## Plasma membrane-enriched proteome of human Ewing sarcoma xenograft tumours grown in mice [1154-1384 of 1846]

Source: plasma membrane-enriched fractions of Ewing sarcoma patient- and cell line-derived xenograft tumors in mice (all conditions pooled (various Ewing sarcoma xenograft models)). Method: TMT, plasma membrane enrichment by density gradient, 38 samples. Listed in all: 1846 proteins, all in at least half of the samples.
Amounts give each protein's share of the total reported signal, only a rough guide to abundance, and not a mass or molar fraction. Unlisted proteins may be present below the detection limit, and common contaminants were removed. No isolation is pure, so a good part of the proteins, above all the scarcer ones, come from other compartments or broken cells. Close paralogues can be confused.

rank	gene_name	name	amount (ppm)	seen_in
1154	MTCH2	Mitochondrial carrier homolog 2	170	31/38
1155	NDUFAF2	NADH dehydrogenase [ubiquinone] 1 alpha subcomplex assembly factor 2	170	38/38
1156	AKR1B1	Aldo-keto reductase family 1 member B1	170	38/38
1157	SNAP29	Synaptosomal-associated protein 29	170	38/38
1158	PTRH2	Peptidyl-tRNA hydrolase 2, mitochondrial	160	30/38
1159	FNDC3A	Fibronectin type-III domain-containing protein 3A	160	30/38
1160	SEL1L	Protein sel-1 homolog 1	160	38/38
1161	LIFR	Leukemia inhibitory factor receptor	160	38/38
1162	RPL19	Large ribosomal subunit protein eL19	160	38/38
1163	DYNLL2	Dynein light chain 2, cytoplasmic	160	38/38
1164	ANO10	Anoctamin-10	160	38/38
1165	CAPRIN1	Caprin-1	160	38/38
1166	SLC35F2	Solute carrier family 35 member F2	160	38/38
1167	MIA2	Melanoma inhibitory activity protein 2	160	38/38
1168	ATP1A3	Sodium/potassium-transporting ATPase subunit alpha-3	160	38/38
1169	DDX21	Nucleolar RNA helicase 2	160	38/38
1170	PPP2CB	Serine/threonine-protein phosphatase 2A catalytic subunit beta isoform	160	38/38
1171	LIG1	DNA ligase 1	160	38/38
1172	PLXDC2	Plexin domain-containing protein 2	160	30/38
1173	FKBP11	Peptidyl-prolyl cis-trans isomerase FKBP11	160	38/38
1174	SQSTM1	Sequestosome-1	160	38/38
1175	CLTB	Clathrin light chain B	160	38/38
1176	ANP32B	Acidic leucine-rich nuclear phosphoprotein 32 family member B	160	30/38
1177	SDF4	45 kDa calcium-binding protein	160	30/38
1178	RHOT2	Mitochondrial Rho GTPase 2	160	38/38
1179	SGPL1	Sphingosine-1-phosphate lyase 1	160	38/38
1180	ECHS1	Enoyl-CoA hydratase, mitochondrial	160	30/38
1181	H1-3	Histone H1.3	160	23/38
1182	LRRC1	Leucine-rich repeat-containing protein 1	160	38/38
1183	EIF3F	Eukaryotic translation initiation factor 3 subunit F	160	38/38
1184	GNG2	Guanine nucleotide-binding protein G(I)/G(S)/G(O) subunit gamma-2	160	38/38
1185	BLTP1	Bridge-like lipid transfer protein family member 1	160	30/38
1186	NUP133	Nuclear pore complex protein Nup133	160	38/38
1187	RUSF1	RUS family member 1	150	38/38
1188	DECR1	2,4-dienoyl-CoA reductase [(3E)-enoyl-CoA-producing], mitochondrial	150	30/38
1189	XPR1	Solute carrier family 53 member 1	150	38/38
1190	NPLOC4	Nuclear protein localization protein 4 homolog	150	30/38
1191	CSNK1G1	Casein kinase I isoform gamma-1	150	38/38
1192	MAP2K2	Dual specificity mitogen-activated protein kinase kinase 2	150	31/38
1193	ATP6AP1	V-type proton ATPase subunit S1	150	38/38
1194	NUCB2	Nucleobindin-2	150	38/38
1195	CYP2S1	Cytochrome P450 2S1	150	22/38
1196	SEC31A	Protein transport protein Sec31A	150	38/38
1197	ATP1A2	Sodium/potassium-transporting ATPase subunit alpha-2	150	31/38
1198	PSMD6	26S proteasome non-ATPase regulatory subunit 6	150	23/38
1199	DDR2	Discoidin domain-containing receptor 2	150	30/38
1200	EBAG9	Receptor-binding cancer antigen expressed on SiSo cells	150	38/38
1201	UQCRFS1	Cytochrome b-c1 complex subunit Rieske, mitochondrial	150	38/38
1202	NTM	Neurotrimin	150	38/38
1203	UGDH	UDP-glucose 6-dehydrogenase	150	38/38
1204	UGP2	UTP--glucose-1-phosphate uridylyltransferase	150	38/38
1205	PSMC6	26S proteasome regulatory subunit 10B	150	38/38
1206	LYPLA2	Acyl-protein thioesterase 2	150	38/38
1207	NME2	Nucleoside diphosphate kinase B	150	38/38
1208	CYRIA	CYFIP-related Rac1 interactor A	150	38/38
1209	LTA4H	Leukotriene A-4 hydrolase	150	31/38
1210	RANGAP1	Ran GTPase-activating protein 1	150	38/38
1211	AP1G1	AP-1 complex subunit gamma-1	150	38/38
1212	RELL1	RELT-like protein 1	150	23/38
1213	UBTD2	Ubiquitin domain-containing protein 2	150	38/38
1214	SMARCC1	SWI/SNF complex subunit SMARCC1	150	31/38
1215	CISD2	CDGSH iron-sulfur domain-containing protein 2	150	30/38
1216	SRP68	Signal recognition particle subunit SRP68	150	38/38
1217	NDUFA9	NADH dehydrogenase [ubiquinone] 1 alpha subcomplex subunit 9, mitochondrial	150	23/38
1218	AP1B1	AP-1 complex subunit beta-1	150	38/38
1219	ATP1B2	Sodium/potassium-transporting ATPase subunit beta-2	150	31/38
1220	GFPT1	Glutamine--fructose-6-phosphate aminotransferase [isomerizing] 1	150	38/38
1221	PRAF2	PRA1 family protein 2	150	38/38
1222	CUL4B	Cullin-4B	150	30/38
1223	MACROH2A1	Core histone macro-H2A.1	140	30/38
1224	TNPO3	Transportin-3	140	38/38
1225	GOLGA5	Golgin subfamily A member 5	140	38/38
1226	TRPM7	Transient receptor potential cation channel subfamily M member 7	140	38/38
1227	HDAC2	Histone deacetylase 2	140	30/38
1228	NDUFA4	Cytochrome c oxidase subunit NDUFA4	140	22/38
1229	FDPS	Farnesyl pyrophosphate synthase	140	38/38
1230	EIF3M	Eukaryotic translation initiation factor 3 subunit M	140	30/38
1231	CBX3	Chromobox protein homolog 3	140	31/38
1232	EIF3H	Eukaryotic translation initiation factor 3 subunit H	140	31/38
1233	RECQL	ATP-dependent DNA helicase Q1	140	38/38
1234	RTCB	RNA-splicing ligase RtcB homolog	140	38/38
1235	RAD50	DNA repair protein RAD50	140	38/38
1236	CNN2	Calponin-2	140	31/38
1237	SAE1	SUMO-activating enzyme subunit 1	140	31/38
1238	DSG2	Desmoglein-2	140	23/38
1239	PAPOLA	Poly(A) polymerase alpha	140	38/38
1240	GPR107	Protein GPR107	140	38/38
1241	PRPF8	Pre-mRNA-processing-splicing factor 8	140	38/38
1242	MAOA	Amine oxidase [flavin-containing] A	140	38/38
1243	CHMP5	Charged multivesicular body protein 5	140	38/38
1244	LYAR	Cell growth-regulating nucleolar protein	140	30/38
1245	IGSF8	Immunoglobulin superfamily member 8	140	31/38
1246	SRC	Proto-oncogene tyrosine-protein kinase Src	140	23/38
1247	RAB23	Ras-related protein Rab-23	140	24/38
1248	NRDC	Nardilysin	140	38/38
1249	VBP1	Prefoldin subunit 3	140	38/38
1250	FLAD1	FAD synthase	140	38/38
1251	BAG2	BAG family molecular chaperone regulator 2	140	38/38
1252	SMPD4	Sphingomyelin phosphodiesterase 4	140	30/38
1253	LGALS3BP	Galectin-3-binding protein	140	38/38
1254	ITPA	Inosine triphosphate pyrophosphatase	140	38/38
1255	RAB11A	Ras-related protein Rab-11A	140	30/38
1256	TBL2	Transducin beta-like protein 2	140	22/38
1257	CTSD	Cathepsin D	130	38/38
1258	PSMA3	Proteasome subunit alpha type-3	130	23/38
1259	RAB33B	Ras-related protein Rab-33B	130	38/38
1260	FIS1	Mitochondrial fission 1 protein	130	38/38
1261	RNPEP	Aminopeptidase B	130	38/38
1262	OSBP	Oxysterol-binding protein 1	130	38/38
1263	LMBRD2	G-protein coupled receptor-associated protein LMBRD2	130	30/38
1264	CDKAL1	Threonylcarbamoyladenosine tRNA methylthiotransferase	130	31/38
1265	COLEC12	Collectin-12	130	31/38
1266	STAT3	Signal transducer and activator of transcription 3	130	38/38
1267	SDHC	Succinate dehydrogenase cytochrome b560 subunit, mitochondrial	130	31/38
1268	NPY1R	Neuropeptide Y receptor type 1	130	30/38
1269	CYBB	NADPH oxidase 2	130	22/38
1270	RHBDD2	Rhomboid domain-containing protein 2	130	31/38
1271	ATP6V1F	V-type proton ATPase subunit F	130	38/38
1272	LAP3	Cytosol aminopeptidase	130	38/38
1273	BUB3	Mitotic checkpoint protein BUB3	130	31/38
1274	MAP2K6	Dual specificity mitogen-activated protein kinase kinase 6	130	38/38
1275	WASHC4	WASH complex subunit 4	130	38/38
1276	DAD1	Dolichyl-diphosphooligosaccharide--protein glycosyltransferase subunit DAD1	130	38/38
1277	ADSS2	Adenylosuccinate synthetase isozyme 2	130	30/38
1278	CNPY2	Protein canopy homolog 2	130	30/38
1279	BCAP29	B-cell receptor-associated protein 29	130	30/38
1280	NUCKS1	Nuclear ubiquitous casein and cyclin-dependent kinase substrate 1	130	31/38
1281	TRIP13	Pachytene checkpoint protein 2 homolog	130	31/38
1282	AKR1C2	Aldo-keto reductase family 1 member C2	130	38/38
1283	COX7A2	Cytochrome c oxidase subunit 7A2, mitochondrial	130	38/38
1284	MCM7	DNA replication licensing factor MCM7	130	31/38
1285	CNNM2	Metal transporter CNNM2	130	31/38
1286	TEX264	Testis-expressed protein 264	130	30/38
1287	HNRNPAB	Heterogeneous nuclear ribonucleoprotein A/B	130	22/38
1288	KPNA4	Importin subunit alpha-3	130	38/38
1289	TFG	Protein TFG	130	38/38
1290	SRP72	Signal recognition particle subunit SRP72	130	30/38
1291	CSPG4	Chondroitin sulfate proteoglycan 4	130	38/38
1292	KLC1	Kinesin light chain 1	130	38/38
1293	ECH1	Delta(3,5)-Delta(2,4)-dienoyl-CoA isomerase, mitochondrial	130	38/38
1294	ACAT2	Acetyl-CoA acetyltransferase, cytosolic	130	38/38
1295	LAMTOR2	Ragulator complex protein LAMTOR2	130	38/38
1296	ADSL	Adenylosuccinate lyase	130	30/38
1297	OCC1	Overexpressed in colon carcinoma 1 protein	130	31/38
1298	FAM162A	Protein FAM162A	130	38/38
1299	YIPF3	Protein YIPF3	130	38/38
1300	RBM39	RNA-binding protein 39	130	38/38
1301	RAB9A	Ras-related protein Rab-9A	130	30/38
1302	SQLE	Squalene monooxygenase	130	30/38
1303	CLCC1	Chloride channel CLIC-like protein 1	130	31/38
1304	VPS26A	Vacuolar protein sorting-associated protein 26A	130	38/38
1305	PKP1	Plakophilin-1	130	38/38
1306	RFT1	Man(5)GlcNAc(2)-PP-dolichol translocation protein RFT1	130	38/38
1307	NUP54	Nucleoporin p54	130	30/38
1308	SLC23A2	Solute carrier family 23 member 2	130	38/38
1309	PALM2AKAP2	PALM2-AKAP2 fusion protein	120	23/38
1310	STARD3	StAR-related lipid transfer protein 3	120	38/38
1311	RAB22A	Ras-related protein Rab-22A	120	30/38
1312	PRDX4	Peroxiredoxin-4	120	38/38
1313	ATP2B2	Plasma membrane calcium-transporting ATPase 2	120	30/38
1314	ARL3	ADP-ribosylation factor-like protein 3	120	23/38
1315	SLC38A5	Sodium-coupled neutral amino acid transporter 5	120	30/38
1316	PFKL	ATP-dependent 6-phosphofructokinase, liver type	120	38/38
1317	NDUFB11	NADH dehydrogenase [ubiquinone] 1 beta subcomplex subunit 11, mitochondrial	120	37/38
1318	KRT18	Keratin, type I cytoskeletal 18	120	30/38
1319	PIGK	GPI-anchor transamidase	120	38/38
1320	PPP2R2A	Serine/threonine-protein phosphatase 2A 55 kDa regulatory subunit B alpha isoform	120	38/38
1321	GLUD1	Glutamate dehydrogenase 1, mitochondrial	120	38/38
1322	STX16	Syntaxin-16	120	38/38
1323	ARCN1	Coatomer subunit delta	120	30/38
1324	IGSF21	Immunoglobulin superfamily member 21	120	30/38
1325	LNPEP	Leucyl-cystinyl aminopeptidase	120	38/38
1326	ROBO2	Roundabout homolog 2	120	38/38
1327	UFM1	Ubiquitin-fold modifier 1	120	30/38
1328	EIF4A2	Eukaryotic initiation factor 4A-II	120	38/38
1329	H3-7	Histone H3-7	120	24/38
1330	NEGR1	Neuronal growth regulator 1	120	31/38
1331	PRMT5	Protein arginine N-methyltransferase 5	120	30/38
1332	DDX5	Probable ATP-dependent RNA helicase DDX5	120	24/38
1333	PABPC4	Polyadenylate-binding protein 4	120	23/38
1334	HNRNPUL1	Heterogeneous nuclear ribonucleoprotein U-like protein 1	120	24/38
1335	SUMF2	Inactive C-alpha-formylglycine-generating enzyme 2	120	38/38
1336	MYDGF	Myeloid-derived growth factor	120	23/38
1337	DNASE1L1	Deoxyribonuclease-1-like 1	120	38/38
1338	SDC3	Syndecan-3	120	30/38
1339	ATP5PB	ATP synthase peripheral stalk subunit b, mitochondrial	120	22/38
1340	CHID1	Chitinase domain-containing protein 1	120	38/38
1341	KIAA0319L	Dyslexia-associated protein KIAA0319-like protein	120	30/38
1342	MATR3	Matrin-3	120	23/38
1343	PFDN4	Prefoldin subunit 4	120	31/38
1344	PPP2R5D	Serine/threonine-protein phosphatase 2A 56 kDa regulatory subunit delta isoform	120	23/38
1345	POMK	Protein O-mannose kinase	120	31/38
1346	COPS5	COP9 signalosome complex subunit 5	120	23/38
1347	PSMC4	26S proteasome regulatory subunit 6B	120	38/38
1348	RFTN2	Raftlin-2	110	23/38
1349	RSL1D1	Ribosomal L1 domain-containing protein 1	110	38/38
1350	DNAJB6	DnaJ homolog subfamily B member 6	110	31/38
1351	SNTB2	Beta-2-syntrophin	110	38/38
1352	CDH2	Cadherin-2	110	38/38
1353	IGF1R	Insulin-like growth factor 1 receptor	110	38/38
1354	RDH11	Retinol dehydrogenase 11	110	38/38
1355	COPB2	Coatomer subunit beta'	110	38/38
1356	CISD1	CDGSH iron-sulfur domain-containing protein 1	110	30/38
1357	CDH8	Cadherin-8	110	24/38
1358	PRRC1	Protein PRRC1	110	38/38
1359	USP9X	Ubiquitin carboxyl-terminal hydrolase 9X	110	31/38
1360	GBA1	Lysosomal acid glucosylceramidase	110	30/38
1361	STX10	Syntaxin-10	110	38/38
1362	GSTM2	Glutathione S-transferase Mu 2	110	31/38
1363	AP3D1	AP-3 complex subunit delta-1	110	38/38
1364	DDX46	Probable ATP-dependent RNA helicase DDX46	110	31/38
1365	PTGES2	Prostaglandin E synthase 2	110	38/38
1366	LRRC40	Leucine-rich repeat-containing protein 40	110	31/38
1367	NCAPD2	Condensin complex subunit 1	110	38/38
1368	CAMLG	Guided entry of tail-anchored proteins factor CAMLG	110	38/38
1369	PCDH8	Protocadherin-8	110	30/38
1370	PCM1	Pericentriolar material 1 protein	110	38/38
1371	TCIRG1	V-type proton ATPase 116 kDa subunit a 3	110	38/38
1372	AGPAT2	1-acyl-sn-glycerol-3-phosphate acyltransferase beta	110	23/38
1373	ANTXR2	Anthrax toxin receptor 2	110	30/38
1374	PLOD1	Procollagen-lysine,2-oxoglutarate 5-dioxygenase 1	110	31/38
1375	NUP210	Nuclear pore membrane glycoprotein 210	110	38/38
1376	SLC31A1	High affinity copper uptake protein 1	110	31/38
1377	LRPAP1	Alpha-2-macroglobulin receptor-associated protein	110	30/38
1378	LAMTOR3	Ragulator complex protein LAMTOR3	110	31/38
1379	CAMK2D	Calcium/calmodulin-dependent protein kinase type II subunit delta	110	38/38
1380	NUP107	Nuclear pore complex protein Nup107	110	31/38
1381	TXN	Thioredoxin	110	22/38
1382	RPS28	Small ribosomal subunit protein eS28	110	23/38
1383	PSMD14	26S proteasome non-ATPase regulatory subunit 14	110	38/38
1384	STUB1	E3 ubiquitin-protein ligase CHIP	110	38/38